Ighv11-1, Immunoglobulin heavy variable 11-1, Mus musculus

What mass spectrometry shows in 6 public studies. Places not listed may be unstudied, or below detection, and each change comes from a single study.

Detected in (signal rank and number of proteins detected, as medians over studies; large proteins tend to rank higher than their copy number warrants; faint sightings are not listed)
• blood plasma	no. 280 of 1100 (3 studies, 260 to 400)
• kidney glomerulus	no. 4600 of 8800 (1 study)
• glomeruli	no. 6300 of 9700 (1 study)

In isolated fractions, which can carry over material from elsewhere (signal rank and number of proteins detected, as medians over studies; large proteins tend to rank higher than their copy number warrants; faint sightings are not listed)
• blood serum, VLDL	no. 62 of 960 (1 study)